# Gorasp2, Golgi reassembly-stacking protein 2 in Rattus norvegicus

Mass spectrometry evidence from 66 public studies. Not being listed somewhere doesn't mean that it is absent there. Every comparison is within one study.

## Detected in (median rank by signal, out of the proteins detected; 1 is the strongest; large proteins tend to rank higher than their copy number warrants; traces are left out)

submandibular gland [no. 300 of 4700 (1 study)]
prostate [no. 360 of 3900 (1 study)]
bone marrow mesenchymal stromal cells [no. 570 of 7300 (1 study)]
spermatids [no. 630 of 4200 (1 study)]
spermatocytes [no. 810 of 4300 (1 study)]
cultured neuronal cells [no. 1100 of 6300 (1 study)]
Sertoli cells [no. 920 of 4400 (1 study)]
NR8383 cells [no. 1200 of 6000 (1 study)]
kidney tubules [no. 1400 of 5900 (1 study)]
visual cortex [no. 810 of 1900 (1 study)]
astrocytes [no. 1100 of 3700 (1 study)]
RCS cells [no. 1100 of 3400 (1 study)]
atrial cardiomyocytes [no. 1300 of 4400 (1 study)]
ovary [no. 1000 of 2400 (1 study)]
cardiac fibroblasts [no. 1100 of 2800 (1 study)]
cardiomyocytes [no. 1300 of 4000 (3 studies, 940 to 1800)]
medial prefrontal cortex [no. 1400 of 4500 (1 study)]
left atrium [no. 1600 of 5600 (1 study)]
right atrium [no. 1600 of 5700 (1 study)]
testis [no. 1200 of 3000 (4 studies, 940 to 1800)]
neurointermediate lobe of pituitary [no. 1900 of 7400 (2 studies, 1300 to 2500)]
skeletal muscle [no. 1300 of 3400 (1 study)]
frontal cortex [no. 1900 of 6700 (1 study)]
thymus [no. 1400 of 3800 (1 study)]
cortical neurons [no. 1300 of 3300 (2 studies, 1200 to 1500)]
spinal cord [no. 1700 of 4900 (3 studies, 1600 to 4300)]
PC12 cells [no. 1500 of 3600 (1 study)]
INS-1 cells [no. 1800 of 5000 (1 study)]
hippocampus [no. 1700 of 4800 (7 studies, 1100 to 3400)]
liver [no. 1400 of 3300 (10 studies, middle half 1100 to 1800)]
brain [no. 1600 of 3900 (3 studies, 1100 to 2100)]
lung [no. 1800 of 5100 (3 studies, 1300 to 2500)]
medial amygdala [no. 1700 of 4500 (1 study)]
primary hepatocytes [no. 1200 of 2200 (1 study)]
spleen [no. 1400 of 2600 (1 study)]
left ventricle [no. 2100 of 5400 (1 study)]
cardiomyocyte-neuron co-culture [no. 1500 of 2500 (1 study)]
lateral septum [no. 1800 of 3800 (1 study)]
kidney [no. 2200 of 5100 (3 studies, 1400 to 2400)]
neocortex [no. 1800 of 3300 (1 study)]
right ventricle [no. 2300 of 5300 (1 study)]
INS-1E cells [no. 3300 of 10000 (1 study)]
INS-1 832/13 cells [no. 1900 of 3200 (1 study)]
oligodendrocyte precursor cells [no. 2000 of 3400 (1 study)]
heart [no. 2300 of 4400 (7 studies, 1000 to 2600)]
cerebellum molecular layer [no. 2500 of 5100 (1 study)]
cerebellar white matter [no. 2500 of 4900 (1 study)]
trigeminal ganglion [no. 2900 of 4800 (1 study)]
R28 cells [no. 2900 of 4200 (1 study)]
glomerulus [no. 3800 of 6200 (1 study)]

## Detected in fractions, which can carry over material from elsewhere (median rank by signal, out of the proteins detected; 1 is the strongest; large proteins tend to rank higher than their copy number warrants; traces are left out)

liver, microsomes [no. 870 of 5400 (1 study)]
frontal cortex, synaptosomes [no. 2000 of 6700 (1 study)]
INS-1E cells, membranes [no. 2700 of 9300 (1 study)]

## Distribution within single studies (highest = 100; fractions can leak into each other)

left atrium 100, right atrium 96, left ventricle 56, right ventricle 47
testis 100, liver 95, lung 48, brain 42, down to spleen 36
testis 100, skeletal muscle 78, lung 58, kidney 49
fractions of INS-1E cells: whole 100, membranes 99, nucleus 53, cytoplasm 24

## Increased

membrane-enriched fraction of rat L6 myoblast cell line differentiated into myotubes | 7-day myotubes vs undifferentiated myoblasts | 1.3× (n=3)

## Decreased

liver microsomal fraction of adult male Wistar rats | morphine (10 mg/kg daily, 10 days) vs saline control | 1.8× (n=3)

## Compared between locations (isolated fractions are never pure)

femoral bone tissue of rats | defect callus with scaffold vs contralateral bone, non-diabetic rats, 21 days | 1.4× higher (n=4)
Rattus norvegicus INS-1E cells | cytoplasm vs total lysate | 4.6× lower (n=3)
Rattus norvegicus INS-1E cells | nucleus vs total lysate | 1.8× lower (n=3)
Rattus norvegicus | tubules vs glomeruli, after ex vivo perifusion | 5.8× higher (n=3)
heart tissue of rats | left atrium vs left ventricle | 1.7× higher (n=3)
Rattus norvegicus | liver vs brain | 2.1× higher (n=8, technical repeats)
Rattus norvegicus | skeletal muscle vs liver, both fresh frozen | 2.8× lower (n=4)
heart tissue of rats | right atrium vs right ventricle | 2× higher (n=3)
Rattus norvegicus | leg muscle vs kidney | 1.7× higher (n=4)
Rattus norvegicus | testis vs kidney | 2.1× higher (n=4)